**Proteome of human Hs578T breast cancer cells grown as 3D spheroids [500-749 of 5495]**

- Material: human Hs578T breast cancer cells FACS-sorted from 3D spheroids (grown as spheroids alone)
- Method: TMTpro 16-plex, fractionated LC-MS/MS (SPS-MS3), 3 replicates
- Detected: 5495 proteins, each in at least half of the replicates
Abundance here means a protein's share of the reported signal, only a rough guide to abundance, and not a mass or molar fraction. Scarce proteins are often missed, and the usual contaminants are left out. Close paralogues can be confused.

{"rank": 500, "gene": "DLD", "protein": "Dihydrolipoyl dehydrogenase, mitochondrial", "amount (%)": 0.041}
{"rank": 501, "gene": "EIF3D", "protein": "Eukaryotic translation initiation factor 3 subunit D", "amount (%)": 0.041}
{"rank": 502, "gene": "TRIP11", "protein": "Thyroid receptor-interacting protein 11", "amount (%)": 0.041}
{"rank": 503, "gene": "ABCE1", "protein": "ATP-binding cassette sub-family E member 1", "amount (%)": 0.041}
{"rank": 504, "gene": "RBM10", "protein": "RNA-binding protein 10", "amount (%)": 0.041}
{"rank": 505, "gene": "ARCN1", "protein": "Coatomer subunit delta", "amount (%)": 0.041}
{"rank": 506, "gene": "ITGB1", "protein": "Integrin beta-1", "amount (%)": 0.04}
{"rank": 507, "gene": "CLINT1", "protein": "Clathrin interactor 1", "amount (%)": 0.04}
{"rank": 508, "gene": "SMARCA1", "protein": "SWI/SNF-related matrix-associated actin-dependent regulator of chromatin subfamily A member 1", "amount (%)": 0.04}
{"rank": 509, "gene": "TES", "protein": "Testin", "amount (%)": 0.04}
{"rank": 510, "gene": "FH", "protein": "Fumarate hydratase, mitochondrial", "amount (%)": 0.04}
{"rank": 511, "gene": "RCN1", "protein": "Reticulocalbin-1", "amount (%)": 0.04}
{"rank": 512, "gene": "HNRNPH3", "protein": "Heterogeneous nuclear ribonucleoprotein H3", "amount (%)": 0.04}
{"rank": 513, "gene": "RPL23A", "protein": "Large ribosomal subunit protein uL23", "amount (%)": 0.04}
{"rank": 514, "gene": "TCEA1", "protein": "Transcription elongation factor A protein 1", "amount (%)": 0.04}
{"rank": 515, "gene": "PAK2", "protein": "Serine/threonine-protein kinase PAK 2", "amount (%)": 0.04}
{"rank": 516, "gene": "TMF1", "protein": "TATA element modulatory factor", "amount (%)": 0.04}
{"rank": 517, "gene": "PSMA7", "protein": "Proteasome subunit alpha type-7", "amount (%)": 0.04}
{"rank": 518, "gene": "KPNA2", "protein": "Importin subunit alpha-1", "amount (%)": 0.04}
{"rank": 519, "gene": "NACA", "protein": "Nascent polypeptide-associated complex subunit alpha, muscle-specific form", "amount (%)": 0.04}
{"rank": 520, "gene": "GLOD4", "protein": "Glyoxalase domain-containing protein 4", "amount (%)": 0.04}
{"rank": 521, "gene": "DOCK7", "protein": "Dedicator of cytokinesis protein 7", "amount (%)": 0.04}
{"rank": 522, "gene": "OGDH", "protein": "2-oxoglutarate dehydrogenase complex component E1", "amount (%)": 0.04}
{"rank": 523, "gene": "DNM1L", "protein": "Dynamin-1-like protein", "amount (%)": 0.04}
{"rank": 524, "gene": "IGF2BP2", "protein": "Insulin-like growth factor 2 mRNA-binding protein 2", "amount (%)": 0.04}
{"rank": 525, "gene": "ILK", "protein": "Scaffold protein ILK", "amount (%)": 0.039}
{"rank": 526, "gene": "RPS8", "protein": "Small ribosomal subunit protein eS8", "amount (%)": 0.039}
{"rank": 527, "gene": "TPD52L2", "protein": "Tumor protein D54", "amount (%)": 0.039}
{"rank": 528, "gene": "PTBP1", "protein": "Polypyrimidine tract-binding protein 1", "amount (%)": 0.039}
{"rank": 529, "gene": "ANKHD1", "protein": "Ankyrin repeat and KH domain-containing protein 1", "amount (%)": 0.039}
{"rank": 530, "gene": "SARS1", "protein": "Serine--tRNA ligase, cytoplasmic", "amount (%)": 0.039}
{"rank": 531, "gene": "WASHC2A", "protein": "WASH complex subunit 2A", "amount (%)": 0.039}
{"rank": 532, "gene": "FABP5", "protein": "Fatty acid-binding protein 5", "amount (%)": 0.039}
{"rank": 533, "gene": "SH3GL1", "protein": "Endophilin-A2", "amount (%)": 0.039}
{"rank": 534, "gene": "SEPTIN9", "protein": "Septin-9", "amount (%)": 0.039}
{"rank": 535, "gene": "PSMC1", "protein": "26S proteasome regulatory subunit 4", "amount (%)": 0.039}
{"rank": 536, "gene": "EIF3L", "protein": "Eukaryotic translation initiation factor 3 subunit L", "amount (%)": 0.039}
{"rank": 537, "gene": "KLC2", "protein": "Kinesin light chain 2", "amount (%)": 0.039}
{"rank": 538, "gene": "SPECC1L", "protein": "Cytospin-A", "amount (%)": 0.039}
{"rank": 539, "gene": "RPA1", "protein": "Replication protein A 70 kDa DNA-binding subunit", "amount (%)": 0.039}
{"rank": 540, "gene": "RPL6", "protein": "Large ribosomal subunit protein eL6", "amount (%)": 0.039}
{"rank": 541, "gene": "MRTO4", "protein": "mRNA turnover protein 4 homolog", "amount (%)": 0.039}
{"rank": 542, "gene": "EIF3E", "protein": "Eukaryotic translation initiation factor 3 subunit E", "amount (%)": 0.038}
{"rank": 543, "gene": "SFN", "protein": "14-3-3 protein sigma", "amount (%)": 0.038}
{"rank": 544, "gene": "COPS2", "protein": "COP9 signalosome complex subunit 2", "amount (%)": 0.038}
{"rank": 545, "gene": "EIF4B", "protein": "Eukaryotic translation initiation factor 4B", "amount (%)": 0.038}
{"rank": 546, "gene": "RPL18", "protein": "Large ribosomal subunit protein eL18", "amount (%)": 0.038}
{"rank": 547, "gene": "RCC2", "protein": "Protein RCC2", "amount (%)": 0.038}
{"rank": 548, "gene": "TJP2", "protein": "Tight junction protein 2", "amount (%)": 0.038}
{"rank": 549, "gene": "NAGK", "protein": "N-acetyl-D-glucosamine kinase", "amount (%)": 0.038}
{"rank": 550, "gene": "ZFR", "protein": "Zinc finger RNA-binding protein", "amount (%)": 0.038}
{"rank": 551, "gene": "RPL22", "protein": "Large ribosomal subunit protein eL22", "amount (%)": 0.038}
{"rank": 552, "gene": "SPAG9", "protein": "C-Jun-amino-terminal kinase-interacting protein 4", "amount (%)": 0.038}
{"rank": 553, "gene": "SEC23A", "protein": "Protein transport protein Sec23A", "amount (%)": 0.038}
{"rank": 554, "gene": "NAP1L1", "protein": "Nucleosome assembly protein 1-like 1", "amount (%)": 0.038}
{"rank": 555, "gene": "FYCO1", "protein": "FYVE and coiled-coil domain-containing protein 1", "amount (%)": 0.038}
{"rank": 556, "gene": "CARM1", "protein": "Histone-arginine methyltransferase CARM1", "amount (%)": 0.038}
{"rank": 557, "gene": "UMPS", "protein": "Uridine 5'-monophosphate synthase", "amount (%)": 0.038}
{"rank": 558, "gene": "MAT2A", "protein": "S-adenosylmethionine synthase isoform type-2", "amount (%)": 0.038}
{"rank": 559, "gene": "CNN1", "protein": "Calponin-1", "amount (%)": 0.038}
{"rank": 560, "gene": "PRMT5", "protein": "Protein arginine N-methyltransferase 5", "amount (%)": 0.038}
{"rank": 561, "gene": "EFHD2", "protein": "EF-hand domain-containing protein D2", "amount (%)": 0.037}
{"rank": 562, "gene": "EIF3G", "protein": "Eukaryotic translation initiation factor 3 subunit G", "amount (%)": 0.037}
{"rank": 563, "gene": "TWF2", "protein": "Twinfilin-2", "amount (%)": 0.037}
{"rank": 564, "gene": "HCFC1", "protein": "Host cell factor 1", "amount (%)": 0.037}
{"rank": 565, "gene": "STK3", "protein": "Serine/threonine-protein kinase 3", "amount (%)": 0.037}
{"rank": 566, "gene": "DDX23", "protein": "Probable ATP-dependent RNA helicase DDX23", "amount (%)": 0.037}
{"rank": 567, "gene": "ATXN2L", "protein": "Ataxin-2-like protein", "amount (%)": 0.037}
{"rank": 568, "gene": "DYNC1I2", "protein": "Cytoplasmic dynein 1 intermediate chain 2", "amount (%)": 0.037}
{"rank": 569, "gene": "SEC23IP", "protein": "SEC23-interacting protein", "amount (%)": 0.037}
{"rank": 570, "gene": "SRSF9", "protein": "Serine/arginine-rich splicing factor 9", "amount (%)": 0.037}
{"rank": 571, "gene": "SF3A3", "protein": "Splicing factor 3A subunit 3", "amount (%)": 0.037}
{"rank": 572, "gene": "EXOSC10", "protein": "Exosome complex component 10", "amount (%)": 0.037}
{"rank": 573, "gene": "SMARCA5", "protein": "SWI/SNF-related matrix-associated actin-dependent regulator of chromatin subfamily A member 5", "amount (%)": 0.037}
{"rank": 574, "gene": "SNX2", "protein": "Sorting nexin-2", "amount (%)": 0.037}
{"rank": 575, "gene": "AP3B1", "protein": "AP-3 complex subunit beta-1", "amount (%)": 0.037}
{"rank": 576, "gene": "SAFB2", "protein": "Scaffold attachment factor B2", "amount (%)": 0.037}
{"rank": 577, "gene": "RECQL", "protein": "ATP-dependent DNA helicase Q1", "amount (%)": 0.037}
{"rank": 578, "gene": "CSNK2A1", "protein": "Casein kinase II subunit alpha", "amount (%)": 0.037}
{"rank": 579, "gene": "SMCHD1", "protein": "Structural maintenance of chromosomes flexible hinge domain-containing protein 1", "amount (%)": 0.037}
{"rank": 580, "gene": "SRSF10", "protein": "Serine/arginine-rich splicing factor 10", "amount (%)": 0.037}
{"rank": 581, "gene": "RPL23", "protein": "Large ribosomal subunit protein uL14", "amount (%)": 0.037}
{"rank": 582, "gene": "PRPF40A", "protein": "Pre-mRNA-processing factor 40 homolog A", "amount (%)": 0.037}
{"rank": 583, "gene": "PACSIN2", "protein": "Protein kinase C and casein kinase substrate in neurons protein 2", "amount (%)": 0.037}
{"rank": 584, "gene": "SNW1", "protein": "SNW domain-containing protein 1", "amount (%)": 0.037}
{"rank": 585, "gene": "CUL3", "protein": "Cullin-3", "amount (%)": 0.036}
{"rank": 586, "gene": "PITRM1", "protein": "Presequence protease, mitochondrial", "amount (%)": 0.036}
{"rank": 587, "gene": "NIBAN2", "protein": "Protein Niban 2", "amount (%)": 0.036}
{"rank": 588, "gene": "FUS", "protein": "RNA-binding protein FUS", "amount (%)": 0.036}
{"rank": 589, "gene": "PPP1R12A", "protein": "Protein phosphatase 1 regulatory subunit 12A", "amount (%)": 0.036}
{"rank": 590, "gene": "FUBP1", "protein": "Far upstream element-binding protein 1", "amount (%)": 0.036}
{"rank": 591, "gene": "RNF20", "protein": "E3 ubiquitin-protein ligase BRE1A", "amount (%)": 0.036}
{"rank": 592, "gene": "AQR", "protein": "RNA helicase aquarius", "amount (%)": 0.036}
{"rank": 593, "gene": "RDX", "protein": "Radixin", "amount (%)": 0.036}
{"rank": 594, "gene": "ME1", "protein": "NADP-dependent malic enzyme", "amount (%)": 0.036}
{"rank": 595, "gene": "USO1", "protein": "General vesicular transport factor p115", "amount (%)": 0.036}
{"rank": 596, "gene": "SART3", "protein": "Spliceosome associated factor 3, U4/U6 recycling protein", "amount (%)": 0.036}
{"rank": 597, "gene": "CDK1", "protein": "Cyclin-dependent kinase 1", "amount (%)": 0.036}
{"rank": 598, "gene": "UACA", "protein": "Uveal autoantigen with coiled-coil domains and ankyrin repeats", "amount (%)": 0.036}
{"rank": 599, "gene": "RELCH", "protein": "RAB11-binding protein RELCH", "amount (%)": 0.036}
{"rank": 600, "gene": "CTPS1", "protein": "CTP synthase 1", "amount (%)": 0.036}
{"rank": 601, "gene": "RELA", "protein": "Transcription factor p65", "amount (%)": 0.036}
{"rank": 602, "gene": "NUP98", "protein": "Nuclear pore complex protein Nup98-Nup96", "amount (%)": 0.036}
{"rank": 603, "gene": "NSUN2", "protein": "RNA cytosine C(5)-methyltransferase NSUN2", "amount (%)": 0.036}
{"rank": 604, "gene": "USP14", "protein": "Ubiquitin carboxyl-terminal hydrolase 14", "amount (%)": 0.036}
{"rank": 605, "gene": "HADHA", "protein": "Trifunctional enzyme subunit alpha, mitochondrial", "amount (%)": 0.036}
{"rank": 606, "gene": "RPS6", "protein": "Small ribosomal subunit protein eS6", "amount (%)": 0.036}
{"rank": 607, "gene": "RBM12B", "protein": "RNA-binding protein 12B", "amount (%)": 0.035}
{"rank": 608, "gene": "RBM14", "protein": "RNA-binding protein 14", "amount (%)": 0.035}
{"rank": 609, "gene": "PPP2CB", "protein": "Serine/threonine-protein phosphatase 2A catalytic subunit beta isoform", "amount (%)": 0.035}
{"rank": 610, "gene": "SNRPB", "protein": "Small nuclear ribonucleoprotein-associated proteins B and B'", "amount (%)": 0.035}
{"rank": 611, "gene": "AHNAK2", "protein": "Protein AHNAK2", "amount (%)": 0.035}
{"rank": 612, "gene": "NUDT21", "protein": "Cleavage and polyadenylation specificity factor subunit 5", "amount (%)": 0.035}
{"rank": 613, "gene": "SON", "protein": "Protein SON", "amount (%)": 0.035}
{"rank": 614, "gene": "PDAP1", "protein": "28 kDa heat- and acid-stable phosphoprotein", "amount (%)": 0.035}
{"rank": 615, "gene": "ABCF3", "protein": "ATP-binding cassette sub-family F member 3", "amount (%)": 0.035}
{"rank": 616, "gene": "MTA2", "protein": "Metastasis-associated protein MTA2", "amount (%)": 0.035}
{"rank": 617, "gene": "TNS3", "protein": "Tensin-3", "amount (%)": 0.035}
{"rank": 618, "gene": "IPO7", "protein": "Importin-7", "amount (%)": 0.035}
{"rank": 619, "gene": "SF1", "protein": "Splicing factor 1", "amount (%)": 0.035}
{"rank": 620, "gene": "PFN2", "protein": "Profilin-2", "amount (%)": 0.035}
{"rank": 621, "gene": "TRAP1", "protein": "Heat shock protein 75 kDa, mitochondrial", "amount (%)": 0.035}
{"rank": 622, "gene": "RAI14", "protein": "Ankycorbin", "amount (%)": 0.035}
{"rank": 623, "gene": "SMC1A", "protein": "Structural maintenance of chromosomes protein 1A", "amount (%)": 0.035}
{"rank": 624, "gene": "EPB41L2", "protein": "Band 4.1-like protein 2", "amount (%)": 0.035}
{"rank": 625, "gene": "HDAC2", "protein": "Histone deacetylase 2", "amount (%)": 0.035}
{"rank": 626, "gene": "UGP2", "protein": "UTP--glucose-1-phosphate uridylyltransferase", "amount (%)": 0.035}
{"rank": 627, "gene": "GBP1", "protein": "Guanylate-binding protein 1", "amount (%)": 0.034}
{"rank": 628, "gene": "FARSB", "protein": "Phenylalanine--tRNA ligase beta subunit", "amount (%)": 0.034}
{"rank": 629, "gene": "SLK", "protein": "STE20-like serine/threonine-protein kinase", "amount (%)": 0.034}
{"rank": 630, "gene": "TRIM16", "protein": "Tripartite motif-containing protein 16", "amount (%)": 0.034}
{"rank": 631, "gene": "ZC3H14", "protein": "Zinc finger CCCH domain-containing protein 14", "amount (%)": 0.034}
{"rank": 632, "gene": "RPS21", "protein": "Small ribosomal subunit protein eS21", "amount (%)": 0.034}
{"rank": 633, "gene": "INPPL1", "protein": "Phosphatidylinositol 3,4,5-trisphosphate 5-phosphatase 2", "amount (%)": 0.034}
{"rank": 634, "gene": "RNPEP", "protein": "Aminopeptidase B", "amount (%)": 0.034}
{"rank": 635, "gene": "IDE", "protein": "Insulin-degrading enzyme", "amount (%)": 0.034}
{"rank": 636, "gene": "DDX21", "protein": "Nucleolar RNA helicase 2", "amount (%)": 0.034}
{"rank": 637, "gene": "CAPRIN1", "protein": "Caprin-1", "amount (%)": 0.034}
{"rank": 638, "gene": "SPARC", "protein": "SPARC", "amount (%)": 0.034}
{"rank": 639, "gene": "CAST", "protein": "Calpastatin", "amount (%)": 0.034}
{"rank": 640, "gene": "ACO1", "protein": "Cytoplasmic aconitate hydratase", "amount (%)": 0.034}
{"rank": 641, "gene": "PGAM1", "protein": "Phosphoglycerate mutase 1", "amount (%)": 0.034}
{"rank": 642, "gene": "ATP6V1B2", "protein": "V-type proton ATPase subunit B, brain isoform", "amount (%)": 0.034}
{"rank": 643, "gene": "PAPSS2", "protein": "Bifunctional 3'-phosphoadenosine 5'-phosphosulfate synthase 2", "amount (%)": 0.034}
{"rank": 644, "gene": "BRD4", "protein": "Bromodomain-containing protein 4", "amount (%)": 0.034}
{"rank": 645, "gene": "ABCF2", "protein": "ATP-binding cassette sub-family F member 2", "amount (%)": 0.034}
{"rank": 646, "gene": "TPP2", "protein": "Tripeptidyl-peptidase 2", "amount (%)": 0.034}
{"rank": 647, "gene": "G3BP2", "protein": "Ras GTPase-activating protein-binding protein 2", "amount (%)": 0.034}
{"rank": 648, "gene": "MAP2K2", "protein": "Dual specificity mitogen-activated protein kinase kinase 2", "amount (%)": 0.034}
{"rank": 649, "gene": "PFAS", "protein": "Phosphoribosylformylglycinamidine synthase", "amount (%)": 0.033}
{"rank": 650, "gene": "SWAP70", "protein": "Switch-associated protein 70", "amount (%)": 0.033}
{"rank": 651, "gene": "UBA5", "protein": "Ubiquitin-like modifier-activating enzyme 5", "amount (%)": 0.033}
{"rank": 652, "gene": "USP10", "protein": "Ubiquitin carboxyl-terminal hydrolase 10", "amount (%)": 0.033}
{"rank": 653, "gene": "SEPTIN2", "protein": "Septin-2", "amount (%)": 0.033}
{"rank": 654, "gene": "YBX3", "protein": "Y-box-binding protein 3", "amount (%)": 0.033}
{"rank": 655, "gene": "RBM4", "protein": "RNA-binding protein 4", "amount (%)": 0.033}
{"rank": 656, "gene": "GLRX3", "protein": "Glutaredoxin-3", "amount (%)": 0.033}
{"rank": 657, "gene": "CUL2", "protein": "Cullin-2", "amount (%)": 0.033}
{"rank": 658, "gene": "ACTR1A", "protein": "Alpha-centractin", "amount (%)": 0.033}
{"rank": 659, "gene": "NRDC", "protein": "Nardilysin", "amount (%)": 0.033}
{"rank": 660, "gene": "MRPL15", "protein": "Large ribosomal subunit protein uL15m", "amount (%)": 0.033}
{"rank": 661, "gene": "SRSF7", "protein": "Serine/arginine-rich splicing factor 7", "amount (%)": 0.033}
{"rank": 662, "gene": "SEC16A", "protein": "Protein transport protein Sec16A", "amount (%)": 0.033}
{"rank": 663, "gene": "ERO1A", "protein": "ERO1-like protein alpha", "amount (%)": 0.033}
{"rank": 664, "gene": "COTL1", "protein": "Coactosin-like protein", "amount (%)": 0.033}
{"rank": 665, "gene": "FEN1", "protein": "Flap endonuclease 1", "amount (%)": 0.033}
{"rank": 666, "gene": "PARK7", "protein": "Parkinson disease protein 7", "amount (%)": 0.033}
{"rank": 667, "gene": "MYL6", "protein": "Myosin light polypeptide 6", "amount (%)": 0.033}
{"rank": 668, "gene": "LARP1", "protein": "La-related protein 1", "amount (%)": 0.033}
{"rank": 669, "gene": "PSMA1", "protein": "Proteasome subunit alpha type-1", "amount (%)": 0.032}
{"rank": 670, "gene": "RPS11", "protein": "Small ribosomal subunit protein uS17", "amount (%)": 0.032}
{"rank": 671, "gene": "GFM1", "protein": "Elongation factor G, mitochondrial", "amount (%)": 0.032}
{"rank": 672, "gene": "PRMT1", "protein": "Protein arginine N-methyltransferase 1", "amount (%)": 0.032}
{"rank": 673, "gene": "COLGALT1", "protein": "Procollagen galactosyltransferase 1", "amount (%)": 0.032}
{"rank": 674, "gene": "SNX6", "protein": "Sorting nexin-6", "amount (%)": 0.032}
{"rank": 675, "gene": "AKAP13", "protein": "A-kinase anchor protein 13", "amount (%)": 0.032}
{"rank": 676, "gene": "DNAJC7", "protein": "DnaJ homolog subfamily C member 7", "amount (%)": 0.032}
{"rank": 677, "gene": "SH3GLB1", "protein": "Endophilin-B1", "amount (%)": 0.032}
{"rank": 678, "gene": "TMPO", "protein": "Lamina-associated polypeptide 2, isoform alpha", "amount (%)": 0.032}
{"rank": 679, "gene": "PCMT1", "protein": "Protein-L-isoaspartate(D-aspartate) O-methyltransferase", "amount (%)": 0.032}
{"rank": 680, "gene": "DKC1", "protein": "H/ACA ribonucleoprotein complex subunit DKC1", "amount (%)": 0.032}
{"rank": 681, "gene": "RPS28", "protein": "Small ribosomal subunit protein eS28", "amount (%)": 0.032}
{"rank": 682, "gene": "DNAJC13", "protein": "DnaJ homolog subfamily C member 13", "amount (%)": 0.032}
{"rank": 683, "gene": "NAPA", "protein": "Alpha-soluble NSF attachment protein", "amount (%)": 0.032}
{"rank": 684, "gene": "PRDX5", "protein": "Peroxiredoxin-5, mitochondrial", "amount (%)": 0.032}
{"rank": 685, "gene": "HNRNPH2", "protein": "Heterogeneous nuclear ribonucleoprotein H2", "amount (%)": 0.032}
{"rank": 686, "gene": "TOMM34", "protein": "Mitochondrial import receptor subunit TOM34", "amount (%)": 0.031}
{"rank": 687, "gene": "GIGYF2", "protein": "GRB10-interacting GYF protein 2", "amount (%)": 0.031}
{"rank": 688, "gene": "AP2M1", "protein": "AP-2 complex subunit mu", "amount (%)": 0.031}
{"rank": 689, "gene": "HECTD1", "protein": "E3 ubiquitin-protein ligase HECTD1", "amount (%)": 0.031}
{"rank": 690, "gene": "SCRN1", "protein": "Secernin-1", "amount (%)": 0.031}
{"rank": 691, "gene": "YWHAG", "protein": "14-3-3 protein gamma", "amount (%)": 0.031}
{"rank": 692, "gene": "PDLIM7", "protein": "PDZ and LIM domain protein 7", "amount (%)": 0.031}
{"rank": 693, "gene": "TRIM25", "protein": "E3 ubiquitin/ISG15 ligase TRIM25", "amount (%)": 0.031}
{"rank": 694, "gene": "MYO6", "protein": "Unconventional myosin-VI", "amount (%)": 0.031}
{"rank": 695, "gene": "SRSF6", "protein": "Serine/arginine-rich splicing factor 6", "amount (%)": 0.031}
{"rank": 696, "gene": "DPP3", "protein": "Dipeptidyl peptidase 3", "amount (%)": 0.031}
{"rank": 697, "gene": "ATP6V1E1", "protein": "V-type proton ATPase subunit E 1", "amount (%)": 0.031}
{"rank": 698, "gene": "TOP2A", "protein": "DNA topoisomerase 2-alpha", "amount (%)": 0.031}
{"rank": 699, "gene": "HSPA6", "protein": "Heat shock 70 kDa protein 6", "amount (%)": 0.031}
{"rank": 700, "gene": "SRSF4", "protein": "Serine/arginine-rich splicing factor 4", "amount (%)": 0.031}
{"rank": 701, "gene": "PSMD14", "protein": "26S proteasome non-ATPase regulatory subunit 14", "amount (%)": 0.031}
{"rank": 702, "gene": "SBDS", "protein": "Ribosome maturation protein SBDS", "amount (%)": 0.031}
{"rank": 703, "gene": "RPL27A", "protein": "Large ribosomal subunit protein uL15", "amount (%)": 0.031}
{"rank": 704, "gene": "CIP2A", "protein": "Protein CIP2A", "amount (%)": 0.031}
{"rank": 705, "gene": "YBX1", "protein": "Y-box-binding protein 1", "amount (%)": 0.031}
{"rank": 706, "gene": "STAT3", "protein": "Signal transducer and activator of transcription 3", "amount (%)": 0.031}
{"rank": 707, "gene": "MAT2B", "protein": "Methionine adenosyltransferase 2 subunit beta", "amount (%)": 0.031}
{"rank": 708, "gene": "PNP", "protein": "Purine nucleoside phosphorylase", "amount (%)": 0.031}
{"rank": 709, "gene": "GNPDA1", "protein": "Glucosamine-6-phosphate deaminase 1", "amount (%)": 0.03}
{"rank": 710, "gene": "PPFIBP1", "protein": "Liprin-beta-1", "amount (%)": 0.03}
{"rank": 711, "gene": "ADD1", "protein": "Alpha-adducin", "amount (%)": 0.03}
{"rank": 712, "gene": "ATP6V1C1", "protein": "V-type proton ATPase subunit C 1", "amount (%)": 0.03}
{"rank": 713, "gene": "RBM39", "protein": "RNA-binding protein 39", "amount (%)": 0.03}
{"rank": 714, "gene": "PRKAR1B", "protein": "cAMP-dependent protein kinase type I-beta regulatory subunit", "amount (%)": 0.03}
{"rank": 715, "gene": "EEF1B2", "protein": "Elongation factor 1-beta", "amount (%)": 0.03}
{"rank": 716, "gene": "MINPP1", "protein": "Multiple inositol polyphosphate phosphatase 1", "amount (%)": 0.03}
{"rank": 717, "gene": "TSN", "protein": "Translin", "amount (%)": 0.03}
{"rank": 718, "gene": "NDUFS1", "protein": "NADH-ubiquinone oxidoreductase 75 kDa subunit, mitochondrial", "amount (%)": 0.03}
{"rank": 719, "gene": "PTRH1", "protein": "Peptidyl-tRNA hydrolase", "amount (%)": 0.03}
{"rank": 720, "gene": "ARID1A", "protein": "AT-rich interactive domain-containing protein 1A", "amount (%)": 0.03}
{"rank": 721, "gene": "KPNA4", "protein": "Importin subunit alpha-3", "amount (%)": 0.03}
{"rank": 722, "gene": "KLC1", "protein": "Kinesin light chain 1", "amount (%)": 0.03}
{"rank": 723, "gene": "PNPT1", "protein": "Polyribonucleotide nucleotidyltransferase 1, mitochondrial", "amount (%)": 0.03}
{"rank": 724, "gene": "FN1", "protein": "Fibronectin", "amount (%)": 0.03}
{"rank": 725, "gene": "BZW1", "protein": "eIF5-mimic protein 2", "amount (%)": 0.03}
{"rank": 726, "gene": "SPTBN2", "protein": "Spectrin beta chain, non-erythrocytic 2", "amount (%)": 0.03}
{"rank": 727, "gene": "CPOX", "protein": "Oxygen-dependent coproporphyrinogen-III oxidase, mitochondrial", "amount (%)": 0.03}
{"rank": 728, "gene": "CDV3", "protein": "Protein CDV3 homolog", "amount (%)": 0.03}
{"rank": 729, "gene": "SDF4", "protein": "45 kDa calcium-binding protein", "amount (%)": 0.03}
{"rank": 730, "gene": "WBP11", "protein": "WW domain-binding protein 11", "amount (%)": 0.03}
{"rank": 731, "gene": "FAF1", "protein": "FAS-associated factor 1", "amount (%)": 0.03}
{"rank": 732, "gene": "MARS1", "protein": "Methionine--tRNA ligase, cytoplasmic", "amount (%)": 0.03}
{"rank": 733, "gene": "RPL31", "protein": "Large ribosomal subunit protein eL31", "amount (%)": 0.03}
{"rank": 734, "gene": "TRA2A", "protein": "Transformer-2 protein homolog alpha", "amount (%)": 0.03}
{"rank": 735, "gene": "PSMB1", "protein": "Proteasome subunit beta type-1", "amount (%)": 0.03}
{"rank": 736, "gene": "PTPN23", "protein": "Tyrosine-protein phosphatase non-receptor type 23", "amount (%)": 0.03}
{"rank": 737, "gene": "PSMD13", "protein": "26S proteasome non-ATPase regulatory subunit 13", "amount (%)": 0.03}
{"rank": 738, "gene": "EBNA1BP2", "protein": "Probable rRNA-processing protein EBP2", "amount (%)": 0.03}
{"rank": 739, "gene": "CPSF6", "protein": "Cleavage and polyadenylation specificity factor subunit 6", "amount (%)": 0.03}
{"rank": 740, "gene": "THBS1", "protein": "Thrombospondin-1", "amount (%)": 0.03}
{"rank": 741, "gene": "RBMX", "protein": "RNA-binding motif protein, X chromosome", "amount (%)": 0.03}
{"rank": 742, "gene": "NIT2", "protein": "Omega-amidase NIT2", "amount (%)": 0.03}
{"rank": 743, "gene": "PCYT1A", "protein": "Choline-phosphate cytidylyltransferase A", "amount (%)": 0.029}
{"rank": 744, "gene": "TMOD3", "protein": "Tropomodulin-3", "amount (%)": 0.029}
{"rank": 745, "gene": "MAP1A", "protein": "Microtubule-associated protein 1A", "amount (%)": 0.029}
{"rank": 746, "gene": "NUP153", "protein": "Nuclear pore complex protein Nup153", "amount (%)": 0.029}
{"rank": 747, "gene": "OTUB1", "protein": "Ubiquitin thioesterase OTUB1", "amount (%)": 0.029}
{"rank": 748, "gene": "UNC45A", "protein": "Protein unc-45 homolog A", "amount (%)": 0.029}
{"rank": 749, "gene": "RPL36", "protein": "Large ribosomal subunit protein eL36", "amount (%)": 0.029}